== Proteins in conditioned medium of the human NSCLC cell line SW1573 (1 to 243 of 972) ==

Medium conditioned by the non-small cell lung cancer line SW1573 was collected to catalogue the proteins the cells release. SW1573 was among the lines most sensitive to the DNA-crosslinking drug cisplatin (IC50 about 1.5 µM). Unlike the other lines in the study, it was grown in DMEM rather than RPMI-1640.

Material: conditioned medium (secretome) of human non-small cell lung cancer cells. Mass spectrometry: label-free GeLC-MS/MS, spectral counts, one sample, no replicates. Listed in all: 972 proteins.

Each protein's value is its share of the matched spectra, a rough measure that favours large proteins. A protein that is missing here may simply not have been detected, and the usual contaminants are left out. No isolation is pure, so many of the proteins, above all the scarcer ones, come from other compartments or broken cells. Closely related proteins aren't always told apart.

• Thrombospondin-1 (THBS1) [1.4%, usual location: secreted and cell surface]
• Filamin-A (FLNA) [1.3%, usual location: cytoplasm and cell cortex]
• Collagen alpha-1(I) chain (COL1A1) [1.2%, usual location: secreted and extracellular space]
• Laminin subunit alpha-5 (LAMA5) [0.81%, usual location: secreted and extracellular space]
• Plectin (PLEC) [0.8%, usual location: cytoplasm and cytoskeleton]
• CCN family member 2 (CCN2) [0.8%, usual location: secreted and extracellular space]
• Agrin (AGRN) [0.78%, usual location: secreted and extracellular space]
• Vimentin (VIM) [0.77%, usual location: cytoplasm and cytoskeleton]
• Laminin subunit gamma-1 (LAMC1) [0.76%, usual location: secreted and extracellular space]
• Prelamin-A/C (LMNA) [0.73%, usual location: nucleus and nucleoplasm]
• Heat shock cognate 71 kDa protein (HSPA8) [0.7%, usual location: cytoplasm and melanosome]
• Heat shock protein HSP 90-alpha (HSP90AA1) [0.68%, usual location: nucleus and cytoplasm]
• Protocadherin Fat 1 (FAT1) [0.66%, usual location: cell membrane and nucleus]
• Alpha-enolase (ENO1) [0.64%, usual location: cytoplasm and cell membrane]
• Fibronectin (FN1) [0.62%, usual location: secreted and extracellular space]
• Alpha-actinin-1 (ACTN1) [0.6%, usual location: cytoplasm and cytoskeleton]
• MAM domain-containing protein 2 (MAMDC2) [0.59%, usual location: secreted and extracellular space]
• Actin, cytoplasmic 2 (ACTG1) [0.59%, usual location: cytoplasm and cytoskeleton]
• Endoplasmic reticulum chaperone BiP (HSPA5) [0.59%, usual location: endoplasmic reticulum and melanosome]
• Filamin-B (FLNB) [0.58%, usual location: cytoplasm and cell cortex]
• Tenascin (TNC) [0.57%, usual location: secreted and extracellular space]
• Amyloid-beta precursor protein (APP) [0.51%, usual location: cell membrane and membrane]
• SPARC (SPARC) [0.5%, usual location: secreted and extracellular space]
• Heterogeneous nuclear ribonucleoproteins A2/B1 (HNRNPA2B1) [0.49%, usual location: nucleus and nucleoplasm]
• Sulfhydryl oxidase 1 (QSOX1) [0.47%, usual location: Golgi and secreted]
• Clusterin (CLU) [0.45%, usual location: secreted and cytoplasm]
• Spectrin alpha chain, non-erythrocytic 1 (SPTAN1) [0.45%, usual location: cytoplasm and cytoskeleton]
• Cytoplasmic dynein 1 heavy chain 1 (DYNC1H1) [0.44%, usual location: cytoplasm and cytoskeleton]
• Elongation factor 2 (EEF2) [0.43%, usual location: cytoplasm and nucleus]
• Heat shock protein HSP 90-beta (HSP90AB1) [0.41%, usual location: cytoplasm and melanosome]
• Tropomyosin alpha-3 chain (TPM3) [0.39%, usual location: cytoplasm and cytoskeleton]
• 14-3-3 protein epsilon (YWHAE) [0.39%, usual location: nucleus and cytoplasm]
• DNA damage-binding protein 1 (DDB1) [0.39%, usual location: cytoplasm and nucleus]
• Heterogeneous nuclear ribonucleoprotein A1 (HNRNPA1) [0.38%, usual location: nucleus and cytoplasm]
• Transitional endoplasmic reticulum ATPase (VCP) [0.38%, usual location: cytoplasm and cytosol]
• Protein disulfide-isomerase A3 (PDIA3) [0.37%, usual location: endoplasmic reticulum and melanosome]
• Tubulin alpha-1B chain (TUBA1B) [0.37%, usual location: cytoplasm and cytoskeleton]
• L-lactate dehydrogenase B chain (LDHB) [0.37%, usual location: cytoplasm and mitochondrion]
• Tubulin beta-4B chain (TUBB4B) [0.37%, usual location: cytoplasm and cytoskeleton]
• Plasminogen activator inhibitor 1 (SERPINE1) [0.37%, usual location: secreted]
• Lysyl oxidase homolog 2 (LOXL2) [0.36%, usual location: secreted and extracellular space]
• Endoplasmin (HSP90B1) [0.36%, usual location: endoplasmic reticulum and sarcoplasmic reticulum lumen]
• Amyloid beta precursor like protein 2 (APLP2) [0.35%, usual location: cell membrane and nucleus]
• Fructose-bisphosphate aldolase A (ALDOA) [0.35%, usual location: cytoplasm and myofibril]
• Triosephosphate isomerase (TPI1) [0.34%, usual location: cytoplasm]
• Heat shock protein 105 kDa (HSPH1) [0.34%, usual location: cytoplasm]
• Serpin H1 (SERPINH1) [0.33%, usual location: endoplasmic reticulum]
• Keratin, type II cytoskeletal 8 (KRT8) [0.33%, usual location: cytoplasm and nucleus]
• Spectrin beta chain, non-erythrocytic 1 (SPTBN1) [0.33%, usual location: cytoplasm and cytoskeleton]
• L-lactate dehydrogenase A chain (LDHA) [0.33%, usual location: cytoplasm]
• Clathrin heavy chain 1 (CLTC) [0.31%, usual location: cytoplasmic vesicle membrane and membrane]
• Moesin (MSN) [0.31%, usual location: cell membrane and cytoplasm]
• Matrilin-2 (MATN2) [0.3%, usual location: secreted]
• Elongation factor 1-alpha 1 (EEF1A1) [0.3%, usual location: cytoplasm and nucleus]
• Protein disulfide-isomerase A4 (PDIA4) [0.3%, usual location: endoplasmic reticulum and melanosome]
• Laminin subunit beta-2 (LAMB2) [0.3%, usual location: secreted and extracellular space]
• Cysteine-rich motor neuron 1 protein (CRIM1) [0.29%, usual location: secreted and cell membrane]
• Phosphoglycerate mutase 1 (PGAM1) [0.29%]
• Glia-derived nexin (SERPINE2) [0.29%, usual location: secreted and extracellular space]
• Alpha-actinin-4 (ACTN4) [0.29%, usual location: nucleus and cytoplasm]
• Dickkopf-related protein 1 (DKK1) [0.29%, usual location: secreted]
• Protein disulfide-isomerase (P4HB) [0.29%, usual location: endoplasmic reticulum and melanosome]
• Alpha-mannosidase 2 (MAN2A1) [0.29%, usual location: Golgi]
• Transketolase (TKT) [0.29%]
• Neurosecretory protein VGF (VGF) [0.29%, usual location: secreted and cytoplasmic vesicle]
• Cation-independent mannose-6-phosphate receptor (IGF2R) [0.29%, usual location: Golgi and endosome membrane]
• Pyruvate kinase PKM (PKM) [0.29%, usual location: cytoplasm and nucleus]
• Nucleolin (NCL) [0.29%, usual location: nucleus and nucleolus]
• Heat shock 70 kDa protein 4 (HSPA4) [0.28%, usual location: cytoplasm]
• Peptidyl-prolyl cis-trans isomerase B (PPIB) [0.28%, usual location: virion and endoplasmic reticulum]
• Neutral alpha-glucosidase AB (GANAB) [0.27%, usual location: endoplasmic reticulum and Golgi]
• Glyceraldehyde-3-phosphate dehydrogenase (GAPDH) [0.27%, usual location: cytoplasm and cytosol]
• Glypican-1 (GPC1) [0.27%, usual location: cell membrane and endosome]
• Ezrin (EZR) [0.27%, usual location: apical cell membrane and cell projection]
• Beta-hexosaminidase subunit beta (HEXB) [0.26%, usual location: lysosome and cytoplasmic vesicle]
• Procollagen-lysine,2-oxoglutarate 5-dioxygenase 1 (PLOD1) [0.26%, usual location: rough endoplasmic reticulum membrane]
• Vinculin (VCL) [0.26%, usual location: cell membrane and cell junction]
• Collagen alpha-1(V) chain (COL5A1) [0.26%, usual location: secreted and extracellular space]
• Ubiquitin-ribosomal protein eS31 fusion protein (RPS27A) [0.26%, usual location: cytoplasm and nucleus]
• Calsyntenin-1 (CLSTN1) [0.26%, usual location: postsynaptic cell membrane and endoplasmic reticulum]
• Bifunctional purine biosynthesis protein ATIC (ATIC) [0.26%, usual location: cytoplasm and cytosol]
• Golgi membrane protein 1 (GOLM1) [0.26%, usual location: Golgi]
• T-complex protein 1 subunit beta (CCT2) [0.26%, usual location: cytoplasm]
• Follistatin-related protein 1 (FSTL1) [0.26%, usual location: secreted]
• Receptor-type tyrosine-protein phosphatase F (PTPRF) [0.26%, usual location: membrane]
• Transforming growth factor beta-2 proprotein (TGFB2) [0.25%, usual location: secreted and extracellular space]
• T-complex protein 1 subunit theta (CCT8) [0.25%, usual location: cytoplasm and cytoskeleton]
• Rab GDP dissociation inhibitor beta (GDI2) [0.25%, usual location: cytoplasm and membrane]
• Multifunctional protein CAD (CAD) [0.25%, usual location: cytoplasm and nucleus]
• Fatty acid synthase (FASN) [0.24%, usual location: cytoplasm and melanosome]
• T-complex protein 1 subunit gamma (CCT3) [0.24%, usual location: cytoplasm]
• 14-3-3 protein zeta/delta (YWHAZ) [0.24%, usual location: cytoplasm and melanosome]
• 60 kDa heat shock protein, mitochondrial (HSPD1) [0.24%, usual location: mitochondrion]
• Multifunctional procollagen lysine hydroxylase and glycosyltransferase LH3 (PLOD3) [0.24%, usual location: rough endoplasmic reticulum and endoplasmic reticulum]
• LIM and SH3 domain protein 1 (LASP1) [0.24%, usual location: cytoplasm and cell cortex]
• Heterogeneous nuclear ribonucleoprotein K (HNRNPK) [0.24%, usual location: cytoplasm and nucleus]
• Protein-glutamine gamma-glutamyltransferase 2 (TGM2) [0.24%, usual location: cytoplasm and cytosol]
• Talin-1 (TLN1) [0.23%, usual location: cell projection and ruffle membrane]
• Prosaposin (PSAP) [0.23%, usual location: lysosome and secreted]
• Heat shock 70 kDa protein 1B (HSPA1B) [0.23%, usual location: cytoplasm and cytoskeleton]
• Progranulin (GRN) [0.23%, usual location: secreted and lysosome]
• Nucleophosmin (NPM1) [0.23%, usual location: nucleus and nucleolus]
• Galectin-3-binding protein (LGALS3BP) [0.22%, usual location: secreted and extracellular space]
• Stanniocalcin-2 (STC2) [0.22%, usual location: secreted]
• Nucleoside diphosphate kinase B (NME2) [0.22%, usual location: cytoplasm and cell projection]
• Peptidyl-prolyl cis-trans isomerase A (PPIA) [0.22%, usual location: cytoplasm and secreted]
• Thioredoxin reductase 1, cytoplasmic (TXNRD1) [0.22%, usual location: cytoplasm and nucleus]
• T-complex protein 1 subunit epsilon (CCT5) [0.22%, usual location: cytoplasm and cytoskeleton]
• Phosphoglycerate kinase 1 (PGK1) [0.22%, usual location: cytoplasm and cytosol]
• Proliferation-associated protein 2G4 (PA2G4) [0.21%, usual location: cytoplasm and nucleus]
• Microtubule-actin cross-linking factor 1, isoforms 1/2/3/4/5 (MACF1) [0.21%, usual location: cytoplasm and cytoskeleton]
• Glycogen phosphorylase, liver form (PYGL) [0.21%, usual location: cytoplasm and cytosol]
• Adenosylhomocysteinase (AHCY) [0.21%, usual location: cytoplasm and melanosome]
• Hypoxia up-regulated protein 1 (HYOU1) [0.21%, usual location: endoplasmic reticulum]
• Profilin-1 (PFN1) [0.2%, usual location: cytoplasm and cytoskeleton]
• Myosin-9 (MYH9) [0.2%, usual location: cytoplasm and cytoskeleton]
• Elongation factor 1-gamma (EEF1G) [0.2%]
• Stress-induced-phosphoprotein 1 (STIP1) [0.2%, usual location: cytoplasm and nucleus]
• Stromelysin-2 (MMP10) [0.2%, usual location: secreted and extracellular space]
• Ubiquitin-like modifier-activating enzyme 1 (UBA1) [0.2%, usual location: cytoplasm and mitochondrion]
• Low-density lipoprotein receptor (LDLR) [0.2%, usual location: cell membrane and membrane]
• T-complex protein 1 subunit alpha (TCP1) [0.2%, usual location: cytoplasm and cytosol]
• Cathepsin D (CTSD) [0.2%, usual location: lysosome and melanosome]
• Insulin-like growth factor-binding protein 7 (IGFBP7) [0.19%, usual location: secreted]
• High mobility group protein B2 (HMGB2) [0.19%, usual location: nucleus and chromosome]
• UDP-glucose:glycoprotein glucosyltransferase 1 (UGGT1) [0.19%, usual location: endoplasmic reticulum]
• Peroxiredoxin-1 (PRDX1) [0.19%, usual location: cytoplasm and melanosome]
• Semaphorin-3C (SEMA3C) [0.19%, usual location: secreted]
• Calreticulin (CALR) [0.18%, usual location: endoplasmic reticulum and cytoplasm]
• Calumenin (CALU) [0.18%, usual location: endoplasmic reticulum and Golgi]
• Dystroglycan 1 (DAG1) [0.18%, usual location: secreted and extracellular space]
• ATP-citrate synthase (ACLY) [0.18%, usual location: cytoplasm and cytosol]
• Nucleobindin-1 (NUCB1) [0.18%, usual location: Golgi and cytoplasm]
• Thioredoxin domain-containing protein 5 (TXNDC5) [0.18%, usual location: endoplasmic reticulum]
• Cofilin-1 (CFL1) [0.18%, usual location: nucleus and cytoplasm]
• Importin-5 (IPO5) [0.18%, usual location: cytoplasm and nucleus]
• Glucosidase 2 subunit beta (PRKCSH) [0.18%, usual location: endoplasmic reticulum]
• Cathepsin Z (CTSZ) [0.18%, usual location: lysosome]
• Spliceosome RNA helicase DDX39B (DDX39B) [0.17%, usual location: nucleus and cytoplasm]
• Laminin subunit beta-1 (LAMB1) [0.17%, usual location: secreted and extracellular space]
• T-complex protein 1 subunit eta (CCT7) [0.17%, usual location: cytoplasm]
• Eukaryotic initiation factor 4A-I (EIF4A1) [0.17%, usual location: cytoplasm and perinuclear region]
• Peptidyl-prolyl cis-trans isomerase FKBP4 (FKBP4) [0.17%, usual location: cytoplasm and cytosol]
• Proteasome subunit alpha type-6 (PSMA6) [0.17%, usual location: cytoplasm and nucleus]
• Puromycin-sensitive aminopeptidase (NPEPPS) [0.17%, usual location: cytoplasm and cytosol]
• Hepatocyte growth factor receptor (MET) [0.17%, usual location: membrane and secreted]
• Cytosolic non-specific dipeptidase (CNDP2) [0.17%, usual location: cytoplasm]
• Calcyclin-binding protein (CACYBP) [0.17%, usual location: nucleus and cytoplasm]
• Large ribosomal subunit protein uL18 (RPL5) [0.17%, usual location: cytoplasm and nucleus]
• Eukaryotic translation initiation factor 5A-1 (EIF5A) [0.17%, usual location: cytoplasm and nucleus]
• Proteasome subunit alpha type-7 (PSMA7) [0.17%, usual location: cytoplasm and nucleus]
• Glucose-6-phosphate isomerase (GPI) [0.17%, usual location: cytoplasm and secreted]
• Polyadenylate-binding protein 1 (PABPC1) [0.17%, usual location: cytoplasm and stress granule]
• Metalloproteinase inhibitor 2 (TIMP2) [0.16%, usual location: secreted]
• Gamma-glutamyl hydrolase (GGH) [0.16%, usual location: secreted and extracellular space]
• 45 kDa calcium-binding protein (SDF4) [0.16%, usual location: Golgi and cytoplasm]
• Basement membrane-specific heparan sulfate proteoglycan core protein (HSPG2) [0.16%, usual location: secreted and extracellular space]
• CCN family member 1 (CCN1) [0.16%, usual location: secreted]
• Proteasome subunit alpha type-1 (PSMA1) [0.16%, usual location: cytoplasm and nucleus]
• Collagen alpha-1(VI) chain (COL6A1) [0.15%, usual location: secreted and extracellular space]
• Inhibin beta A chain (INHBA) [0.15%, usual location: secreted]
• Heterogeneous nuclear ribonucleoprotein D0 (HNRNPD) [0.15%, usual location: nucleus and cytoplasm]
• High mobility group protein B1 (HMGB1) [0.15%, usual location: nucleus and chromosome]
• T-complex protein 1 subunit delta (CCT4) [0.15%, usual location: cytoplasm and melanosome]
• Aspartate aminotransferase, mitochondrial (GOT2) [0.15%, usual location: mitochondrion and cell membrane]
• Legumain (LGMN) [0.15%, usual location: lysosome]
• Interleukin enhancer-binding factor 3 (ILF3) [0.15%, usual location: nucleus and nucleolus]
• Coiled-coil domain-containing protein 80 (CCDC80) [0.15%, usual location: secreted and extracellular space]
• Latent-transforming growth factor beta-binding protein 3 (LTBP3) [0.15%, usual location: secreted and extracellular space]
• Dipeptidyl peptidase 1 (CTSC) [0.15%, usual location: lysosome]
• Polypeptide N-acetylgalactosaminyltransferase 2 (GALNT2) [0.15%, usual location: Golgi and secreted]
• Exostosin-2 (EXT2) [0.15%, usual location: Golgi and endoplasmic reticulum]
• 14-3-3 protein gamma (YWHAG) [0.15%, usual location: cytoplasm and cytosol]
• Attractin (ATRN) [0.15%, usual location: cell membrane and secreted]
• Large ribosomal subunit protein uL10 (RPLP0) [0.15%, usual location: nucleus and cytoplasm]
• Tripeptidyl-peptidase 2 (TPP2) [0.15%, usual location: cytoplasm and nucleus]
• Large ribosomal subunit protein uL1 (RPL10A) [0.15%, usual location: cytoplasm]
• Leukotriene A-4 hydrolase (LTA4H) [0.15%, usual location: cytoplasm]
• Stathmin (STMN1) [0.14%, usual location: cytoplasm and cytoskeleton]
• T-complex protein 1 subunit zeta (CCT6A) [0.14%, usual location: cytoplasm]
• Endothelial protein C receptor (PROCR) [0.14%, usual location: membrane]
• Heat shock protein beta-1 (HSPB1) [0.14%, usual location: cytoplasm and nucleus]
• WD repeat-containing protein 1 (WDR1) [0.14%, usual location: cytoplasm and cytoskeleton]
• RNA-binding motif protein, X chromosome (RBMX) [0.14%, usual location: nucleus]
• Caspase-3 (CASP3) [0.14%, usual location: cytoplasm]
• Microtubule-associated protein 1B (MAP1B) [0.14%, usual location: cytoplasm and cytoskeleton]
• Splicing factor 3B subunit 3 (SF3B3) [0.14%, usual location: nucleus]
• Phosphoserine aminotransferase (PSAT1) [0.14%]
• Semaphorin-7A (SEMA7A) [0.14%, usual location: cell membrane]
• Keratin, type I cytoskeletal 18 (KRT18) [0.14%, usual location: nucleus and cytoplasm]
• 14-3-3 protein theta (YWHAQ) [0.14%, usual location: cytoplasm]
• Proteasome subunit alpha type-3 (PSMA3) [0.13%, usual location: cytoplasm and nucleus]
• Small ribosomal subunit protein RACK1 (RACK1) [0.13%, usual location: cell membrane and cytoplasm]
• Malate dehydrogenase, mitochondrial (MDH2) [0.13%, usual location: mitochondrion]
• Neogenin (NEO1) [0.13%, usual location: cell membrane]
• Lysosomal Pro-X carboxypeptidase (PRCP) [0.13%, usual location: lysosome]
• Peroxiredoxin-6 (PRDX6) [0.13%, usual location: cytoplasm and lysosome]
• Cystatin-C (CST3) [0.13%, usual location: secreted]
• Transgelin (TAGLN) [0.12%, usual location: cytoplasm]
• BOS complex subunit NOMO2 (NOMO2) [0.12%, usual location: endoplasmic reticulum]
• Purine nucleoside phosphorylase (PNP) [0.12%, usual location: cytoplasm]
• Endoplasmic reticulum mannosyl-oligosaccharide 1,2-alpha-mannosidase (MAN1B1) [0.12%, usual location: endoplasmic reticulum]
• Mesencephalic astrocyte-derived neurotrophic factor (MANF) [0.12%, usual location: secreted and endoplasmic reticulum]
• Lamin-B1 (LMNB1) [0.12%, usual location: nucleus]
• Protein O-glucosyltransferase 2 (POGLUT2) [0.12%, usual location: endoplasmic reticulum]
• Phosphoribosylformylglycinamidine synthase (PFAS) [0.12%, usual location: cytoplasm]
• Rho GDP-dissociation inhibitor 1 (ARHGDIA) [0.12%, usual location: cytoplasm]
• Aspartate--tRNA ligase, cytoplasmic (DARS1) [0.12%, usual location: cytoplasm and cytosol]
• Peptidyl-glycine alpha-amidating monooxygenase (PAM) [0.12%, usual location: cytoplasmic vesicle and secretory vesicle membrane]
• Protein disulfide-isomerase A6 (PDIA6) [0.12%, usual location: endoplasmic reticulum and cell membrane]
• Thioredoxin (TXN) [0.12%, usual location: nucleus and cytoplasm]
• Vitrin (VIT) [0.12%, usual location: secreted and extracellular space]
• Heat shock 70 kDa protein 13 (HSPA13) [0.12%, usual location: microsome and endoplasmic reticulum]
• Splicing factor, proline- and glutamine-rich (SFPQ) [0.12%, usual location: nucleus and cytoplasm]
• Ras GTPase-activating-like protein IQGAP1 (IQGAP1) [0.12%, usual location: cell membrane and nucleus]
• X-ray repair cross-complementing protein 5 (XRCC5) [0.12%, usual location: nucleus and nucleolus]
• SERPINE1 mRNA-binding protein 1 (SERBP1) [0.12%, usual location: cytoplasm and nucleus]
• Coronin-1C (CORO1C) [0.12%, usual location: cell membrane and cell projection]
• Carboxypeptidase A4 (CPA4) [0.12%, usual location: secreted]
• Neuroblast differentiation-associated protein AHNAK (AHNAK) [0.12%, usual location: nucleus]
• Procollagen galactosyltransferase 1 (COLGALT1) [0.12%, usual location: endoplasmic reticulum]
• Adenylyl cyclase-associated protein 1 (CAP1) [0.12%, usual location: cell membrane]
• Glutathione S-transferase omega-1 (GSTO1) [0.12%, usual location: cytoplasm and cytosol]
• Actin-related protein 2/3 complex subunit 2 (ARPC2) [0.12%, usual location: cytoplasm and cytoskeleton]
• Tropomyosin beta chain (TPM2) [0.12%, usual location: cytoplasm and cytoskeleton]
• Palmitoyl-protein thioesterase 1 (PPT1) [0.12%, usual location: lysosome and secreted]
• Endoplasmic reticulum resident protein 29 (ERP29) [0.12%, usual location: endoplasmic reticulum and melanosome]
• GTP-binding nuclear protein Ran (RAN) [0.12%, usual location: nucleus and cytoplasm]
• Growth/differentiation factor 15 (GDF15) [0.11%, usual location: secreted]
• Serine/threonine-protein phosphatase PP1-alpha catalytic subunit (PPP1CA) [0.11%, usual location: cytoplasm and nucleus]
• Protein arginine N-methyltransferase 1 (PRMT1) [0.11%, usual location: nucleus and nucleoplasm]
• Parkinson disease protein 7 (PARK7) [0.11%, usual location: cell membrane and cytoplasm]
• Lysosomal protective protein (CTSA) [0.11%, usual location: lysosome]
• Metalloproteinase inhibitor 1 (TIMP1) [0.11%, usual location: secreted]
• Disintegrin and metalloproteinase domain-containing protein 10 (ADAM10) [0.11%, usual location: cell membrane and Golgi]
• Fumarate hydratase, mitochondrial (FH) [0.11%, usual location: mitochondrion and cytoplasm]
• Proteasome subunit beta type-2 (PSMB2) [0.11%, usual location: cytoplasm and nucleus]
• NPC intracellular cholesterol transporter 2 (NPC2) [0.11%, usual location: secreted and endoplasmic reticulum]
• Fatty acid-binding protein 5 (FABP5) [0.11%, usual location: cytoplasm and nucleus]
• Eukaryotic translation initiation factor 3 subunit B (EIF3B) [0.11%, usual location: cytoplasm and stress granule]
• Beta-2-microglobulin (B2M) [0.11%, usual location: secreted and cell surface]
• Transcription intermediary factor 1-beta (TRIM28) [0.11%, usual location: nucleus]
• CALM1 [0.11%]

Extracellular matrix and matricellular proteins are prominent: thrombospondin-1, collagen I, laminin alpha-5 and gamma-1, agrin, tenascin, SPARC and CCN2. Large intracellular proteins such as filamins, plectin, vimentin and heat shock proteins are also abundant, as is common in conditioned medium, where proteins released from dying cells and vesicles add to true secretion.